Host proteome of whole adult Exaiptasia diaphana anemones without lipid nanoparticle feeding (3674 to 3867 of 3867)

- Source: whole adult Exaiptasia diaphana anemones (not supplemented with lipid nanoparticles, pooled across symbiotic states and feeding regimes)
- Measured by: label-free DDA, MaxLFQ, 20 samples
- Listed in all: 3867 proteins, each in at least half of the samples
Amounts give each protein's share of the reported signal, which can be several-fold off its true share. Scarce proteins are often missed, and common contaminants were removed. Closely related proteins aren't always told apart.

Rank,Id,Name,Share (ppm),Found in
3674,KXJ19820.1,Serine/threonine-protein kinase mTOR,4,13/20
3675,KXJ23135.1,Rho guanine nucleotide exchange factor 12,4,16/20
3676,KXJ20638.1,Neutrophil cytosol factor 2,4,14/20
3677,KXJ22471.1,RNA polymerase-associated protein CTR9-like,3.9,11/20
3678,KXJ18570.1,hypothetical protein AC249_AIPGENE8984,3.9,16/20
3679,KXJ17228.1,Glyceraldehyde-3-phosphate dehydrogenase 2,3.9,13/20
3680,KXJ12668.1,A disintegrin and metalloproteinase with thrombospondin motifs 9,3.9,11/20
3681,KXJ28345.1,Kinesin-like protein KIF28P,3.9,10/20
3682,KXJ18607.1,Zinc finger CCCH domain-containing protein 15,3.9,12/20
3683,KXJ26932.1,"b(0,+)-type amino acid transporter 1",3.9,12/20
3684,KXJ10442.1,Signal recognition particle receptor subunit alpha,3.9,15/20
3685,KXJ26366.1,T-complex protein 11-like protein 1,3.9,11/20
3686,KXJ16020.1,Arrestin domain-containing protein 3,3.9,20/20
3687,KXJ16701.1,"DNA-directed RNA polymerases I, II, and III subunit RPABC2",3.9,12/20
3688,KXJ27651.1,hypothetical protein AC249_AIPGENE16872,3.9,14/20
3689,KXJ21503.1,Dimethylaniline monooxygenase,3.8,11/20
3690,KXJ27962.1,Zinc metalloproteinase nas-15,3.8,15/20
3691,KXJ11695.1,EKC/KEOPS complex subunit TPRKB,3.8,15/20
3692,KXJ23465.1,Sideroflexin-5,3.7,11/20
3693,KXJ27082.1,PRKCA-binding protein,3.7,11/20
3694,KXJ18386.1,DDRGK domain-containing protein 1,3.7,14/20
3695,KXJ26399.1,Galactose-specific lectin nattectin,3.7,12/20
3696,KXJ18457.1,Solute carrier family 12 member 6,3.7,10/20
3697,KXJ19127.1,Symplekin,3.7,10/20
3698,KXJ18452.1,Retinoblastoma-like protein 1,3.6,15/20
3699,KXJ19016.1,hypothetical protein AC249_AIPGENE10959,3.6,11/20
3700,KXJ28941.1,COP9 signalosome complex subunit 5,3.6,16/20
3701,KXJ28960.1,Peroxisomal sarcosine oxidase,3.6,11/20
3702,KXJ11305.1,ATP-dependent RNA helicase DDX1,3.6,16/20
3703,KXJ28998.1,Uncharacterized protein L662,3.6,13/20
3704,KXJ14314.1,Phosphoribosylglycinamide formyltransferase 2,3.6,11/20
3705,KXJ22539.1,Methylenetetrahydrofolate reductase,3.6,12/20
3706,KXJ15282.1,hypothetical protein AC249_AIPGENE14692,3.6,11/20
3707,KXJ22023.1,Zinc metalloproteinase nas-13,3.5,11/20
3708,KXJ29202.1,Protein rogdi-like,3.5,13/20
3709,KXJ10910.1,Fibroblast growth factor receptor 4,3.5,12/20
3710,KXJ19676.1,DNA repair protein RAD50,3.5,16/20
3711,KXJ23273.1,RNA polymerase-associated protein LEO1,3.5,11/20
3712,KXJ17873.1,Junctophilin-3,3.5,15/20
3713,KXJ26375.1,Translation initiation factor eIF-2B subunit epsilon,3.5,12/20
3714,KXJ27818.1,Intraflagellar transport protein 172-like,3.5,13/20
3715,KXJ06205.1,Multidrug resistance-associated protein 4,3.5,15/20
3716,KXJ13610.1,hypothetical protein AC249_AIPGENE20116,3.5,11/20
3717,KXJ16691.1,Rho GTPase-activating protein 29,3.4,19/20
3718,KXJ16000.1,hypothetical protein AC249_AIPGENE28820,3.4,11/20
3719,KXJ09470.1,NHL repeat-containing protein 2,3.4,10/20
3720,KXJ24306.1,Proteasome assembly chaperone 2,3.4,11/20
3721,KXJ27217.1,"28S ribosomal protein S22, mitochondrial",3.4,13/20
3722,KXJ05346.1,"Chondroitin sulfate ABC exolyase, partial",3.4,11/20
3723,KXJ24179.1,Nucleoporin SEH1,3.4,13/20
3724,KXJ23169.1,Splicing factor U2AF 26 kDa subunit,3.4,12/20
3725,KXJ10480.1,WD repeat-containing protein 38,3.3,11/20
3726,KXJ10360.1,putative cysteine desulfurase,3.3,10/20
3727,KXJ27133.1,High mobility group protein 20A,3.3,10/20
3728,KXJ30026.1,Hydroxyacid oxidase 1,3.3,11/20
3729,KXJ11984.1,Cathepsin L,3.3,11/20
3730,KXJ16322.1,Signal peptidase complex subunit 1,3.3,16/20
3731,KXJ26116.1,"Iron-sulfur cluster assembly enzyme ISCU, mitochondrial",3.2,12/20
3732,KXJ21646.1,Beta-2 adrenergic receptor,3.2,12/20
3733,KXJ07984.1,hypothetical protein AC249_AIPGENE604,3.2,10/20
3734,KXJ26429.1,"C-type lectin domain family 17, member A",3.2,10/20
3735,KXJ09419.1,Amine oxidase [flavin-containing],3.2,14/20
3736,KXJ10701.1,Apoptosis regulator BAX,3.2,12/20
3737,KXJ06050.1,"PC4 and SFRS1-interacting protein, partial",3.2,10/20
3738,KXJ12580.1,Spermatogenesis-associated protein 6,3.2,14/20
3739,KXJ11441.1,Nuclear pore membrane glycoprotein 210-like,3.2,11/20
3740,KXJ22076.1,"Uncharacterized protein F13E9.13, mitochondrial",3.2,10/20
3741,KXJ05257.1,"Coatomer subunit gamma-2, partial",3.2,11/20
3742,KXJ11080.1,"Calcium uptake protein 1, mitochondrial",3.1,10/20
3743,KXJ23709.1,Cytosolic phospholipase A2,3.1,10/20
3744,KXJ20078.1,Sortilin,3.1,12/20
3745,KXJ27758.1,Zinc metalloproteinase nas-15,3.1,12/20
3746,KXJ09713.1,putative zinc finger protein 727,3.1,14/20
3747,KXJ19409.1,Calcium-binding mitochondrial carrier protein SCaMC-2,3.1,13/20
3748,KXJ14465.1,Zinc finger protein 318,3,20/20
3749,KXJ09840.1,"Folylpolyglutamate synthase, mitochondrial",3,11/20
3750,KXJ25992.1,"Lon protease-like, mitochondrial",3,10/20
3751,KXJ28240.1,DnaJ-like subfamily B member 11,3,19/20
3752,KXJ13209.1,Nuclear receptor-binding protein,3,13/20
3753,KXJ14240.1,Double-strand-break repair protein rad21-like,3,10/20
3754,KXJ17381.1,DTW domain-containing protein 1,3,11/20
3755,KXJ29233.1,hypothetical protein AC249_AIPGENE16961,3,11/20
3756,KXJ26402.1,CCR4-NOT transcription complex subunit 6-like,2.9,10/20
3757,KXJ26535.1,Pleiotropic regulator 1,2.9,10/20
3758,KXJ17357.1,CLIP-associating protein 1,2.9,13/20
3759,KXJ13116.1,Peptidase M20 domain-containing protein 2,2.9,10/20
3760,KXJ18716.1,hypothetical protein AC249_AIPGENE25505,2.9,10/20
3761,KXJ27710.1,"Neuroligin-4, Y-linked",2.9,11/20
3762,KXJ12010.1,Protocadherin Fat 4,2.8,13/20
3763,KXJ11498.1,GDP-fucose protein O-fucosyltransferase 2,2.8,14/20
3764,KXJ14510.1,Protein phosphatase inhibitor 2,2.8,19/20
3765,KXJ25429.1,Glucose-repressible alcohol dehydrogenase transcriptional effector,2.8,13/20
3766,KXJ17041.1,hypothetical protein AC249_AIPGENE7260,2.8,10/20
3767,KXJ13198.1,hypothetical protein AC249_AIPGENE14992,2.8,10/20
3768,KXJ18666.1,hypothetical protein AC249_AIPGENE25514,2.8,11/20
3769,KXJ22887.1,hypothetical protein AC249_AIPGENE26229,2.7,11/20
3770,KXJ27176.1,Rho guanine nucleotide exchange factor 2,2.7,14/20
3771,KXJ13884.1,Nucleoside diphosphate kinase 7,2.7,11/20
3772,KXJ20815.1,"Alternative oxidase, mitochondrial",2.7,11/20
3773,KXJ25083.1,N-acetylated-alpha-linked acidic dipeptidase-like protein,2.7,15/20
3774,KXJ17378.1,Myc box-dependent-interacting protein 1,2.6,11/20
3775,KXJ19691.1,Calumenin-B,2.6,11/20
3776,KXJ12411.1,Vesicle transport through interaction with t-SNAREs-like 1A,2.6,13/20
3777,KXJ22868.1,Liprin-beta-1,2.6,14/20
3778,KXJ19320.1,hypothetical protein AC249_AIPGENE16517,2.6,13/20
3779,KXJ14027.1,Short transient receptor potential channel 2,2.6,12/20
3780,KXJ14351.1,WD repeat-containing protein 55,2.6,13/20
3781,KXJ28996.1,putative ATP-dependent RNA helicase DDX43,2.5,11/20
3782,KXJ09693.1,Guanylate-binding protein 6,2.5,11/20
3783,KXJ19845.1,cTAGE family member 5,2.5,13/20
3784,KXJ04725.1,"Biogenesis of lysosome-related organelles complex 1 subunit 1, partial",2.5,15/20
3785,KXJ10580.1,Pre-mRNA-splicing factor CWC22-like,2.4,10/20
3786,KXJ21861.1,Nudix hydrolase 8,2.4,12/20
3787,KXJ27468.1,hypothetical protein AC249_AIPGENE2662,2.4,10/20
3788,KXJ24941.1,Glycogen synthase kinase-3 beta,2.4,10/20
3789,KXJ18200.1,Tubulin--tyrosine ligase-like protein 12,2.4,10/20
3790,KXJ08684.1,hypothetical protein AC249_AIPGENE7693,2.4,17/20
3791,KXJ22597.1,DBH-like monooxygenase protein 2-like,2.3,11/20
3792,KXJ15365.1,Gamma-glutamyltranspeptidase 3,2.3,13/20
3793,KXJ10232.1,Periostin,2.3,11/20
3794,KXJ20866.1,F-BAR domain only protein 2,2.3,16/20
3795,KXJ19603.1,Glycerol-3-phosphate dehydrogenase 1-like protein,2.3,12/20
3796,KXJ10817.1,Pertussis toxin subunit 1-like,2.3,11/20
3797,KXJ13869.1,Nucleoside diphosphate kinase 7,2.3,10/20
3798,KXJ24714.1,Pinin,2.2,14/20
3799,KXJ06042.1,hypothetical protein AC249_AIPGENE17193,2.2,10/20
3800,KXJ25659.1,Protein phosphatase 1 regulatory subunit 21,2.2,11/20
3801,KXJ24390.1,Cleavage stimulation factor subunit 2,2.2,13/20
3802,KXJ14274.1,Casein kinase I isoform alpha,2.2,11/20
3803,KXJ23236.1,CD63 antigen,2.2,13/20
3804,KXJ25852.1,Tolloid-like protein 2,2.1,11/20
3805,KXJ09355.1,hypothetical protein AC249_AIPGENE18216,2.1,13/20
3806,KXJ22729.1,Casein kinase I isoform gamma-1,2.1,11/20
3807,KXJ22579.1,"Phosphatidylinositol 4,5-bisphosphate 3-kinase catalytic subunit beta isoform",2.1,10/20
3808,KXJ08373.1,DNA polymerase delta subunit 2,2.1,11/20
3809,KXJ25795.1,"Ubiquinone biosynthesis monooxygenase COQ6, mitochondrial",2.1,11/20
3810,KXJ10460.1,N-acetylated-alpha-linked acidic dipeptidase 2,2.1,13/20
3811,KXJ19803.1,UDP-glucose 6-dehydrogenase,2.1,13/20
3812,KXJ29536.1,Collagen alpha-2(I) chain,2,17/20
3813,KXJ09569.1,"Carnitine O-palmitoyltransferase 1, liver isoform",2,10/20
3814,KXJ16639.1,Eukaryotic translation initiation factor 3 subunit G,2,10/20
3815,KXJ21824.1,NADH dehydrogenase [ubiquinone] 1 alpha subcomplex assembly factor 3,2,11/20
3816,KXJ12267.1,"Dynein heavy chain 8, axonemal",2,14/20
3817,KXJ13484.1,WASH complex subunit 7,2,10/20
3818,KXJ29248.1,Coiled-coil domain-containing protein 151,2,11/20
3819,KXJ27683.1,"Neuroligin-4, Y-linked",2,10/20
3820,KXJ18729.1,Homeobox protein Meis1,2,12/20
3821,KXJ06573.1,Fibrinogen C domain-containing protein 1,1.9,11/20
3822,KXJ10822.1,TLD domain-containing protein 1,1.9,11/20
3823,KXJ15961.1,"2-methoxy-6-polyprenyl-1,4-benzoquinol methylase, mitochondrial",1.9,14/20
3824,KXJ05899.1,hypothetical protein AC249_AIPGENE16792,1.9,10/20
3825,KXJ15298.1,"UPF0317 protein C14orf159-like, mitochondrial",1.9,10/20
3826,KXJ14266.1,Solute carrier family 22 member 5,1.8,12/20
3827,KXJ17805.1,La-related protein 7,1.7,12/20
3828,KXJ06190.1,"Lon protease-like, mitochondrial, partial",1.7,12/20
3829,KXJ25798.1,DNA replication licensing factor mcm5,1.7,10/20
3830,KXJ30166.1,DNA-binding protein HEXBP,1.7,14/20
3831,KXJ26846.1,Kinesin-like protein KIF16B,1.7,11/20
3832,KXJ19649.1,Voltage-gated hydrogen channel 1,1.6,16/20
3833,KXJ23337.1,Immunoglobulin-binding protein 1,1.6,10/20
3834,KXJ17105.1,DnaJ-like subfamily C member 8,1.6,12/20
3835,KXJ25232.1,Down syndrome critical region protein 3,1.6,14/20
3836,KXJ14850.1,Synaptotagmin-16,1.6,14/20
3837,KXJ19294.1,Oxysterol-binding protein-related protein 9,1.6,14/20
3838,KXJ20313.1,Serine/threonine-protein kinase TAO1,1.5,13/20
3839,KXJ17916.1,DBH-like monooxygenase protein 1-like,1.5,11/20
3840,KXJ14812.1,Protein OS-9,1.5,10/20
3841,KXJ28237.1,SWI/SNF-related matrix-associated actin-dependent regulator of chromatin subfamily D member 1,1.4,11/20
3842,KXJ21126.1,Acyl-CoA-binding domain-containing protein 5,1.4,12/20
3843,KXJ18587.1,Interferon-induced protein 44,1.3,13/20
3844,KXJ12579.1,hypothetical protein AC249_AIPGENE21,1.3,10/20
3845,KXJ22919.1,hypothetical protein AC249_AIPGENE24235,1.3,10/20
3846,KXJ24481.1,Lipopolysaccharide-responsive and beige-like anchor protein,1.3,11/20
3847,KXJ06078.1,PHD finger-like domain-containing protein 5A,1.3,12/20
3848,KXJ21902.1,Protein TSSC1,1.3,12/20
3849,KXJ12245.1,"1,25-dihydroxyvitamin D(3) 24-hydroxylase, mitochondrial",1.2,10/20
3850,KXJ29415.1,CUE domain-containing protein 1,1.2,10/20
3851,KXJ10569.1,D-galactoside-specific lectin,1.2,10/20
3852,KXJ21992.1,Exocyst complex component 7,1.1,10/20
3853,KXJ09818.1,hypothetical protein AC249_AIPGENE17714,1.1,10/20
3854,KXJ29398.1,Replication factor C subunit 5,1.1,10/20
3855,KXJ04215.1,"Steroid 17-alpha-hydroxylase/17,20 lyase",1.1,12/20
3856,KXJ28552.1,Charged multivesicular body protein 6,1,17/20
3857,KXJ14146.1,Adenylosuccinate lyase,0.98,14/20
3858,KXJ12703.1,Cytoskeleton-associated protein 5,0.94,12/20
3859,KXJ28328.1,Peptidyl-prolyl cis-trans isomerase G,0.91,10/20
3860,KXJ06055.1,"Thioredoxin reductase 1, cytoplasmic",0.74,10/20
3861,KXJ11702.1,hypothetical protein AC249_AIPGENE10747,0.63,10/20
3862,KXJ09848.1,Choline transporter-like protein 2,0.54,11/20
3863,KXJ23727.1,Cleavage stimulation factor subunit 3,0.5,10/20
3864,KXJ13379.1,Protein O-mannosyl-transferase 2,0.41,11/20
3865,KXJ20419.1,Eukaryotic translation initiation factor 4E type 2,0.38,11/20
3866,KXJ13488.1,Tyrosine-protein phosphatase non-receptor type 22,0.28,14/20
3867,KXJ20861.1,YTH domain-containing protein 1,0.25,10/20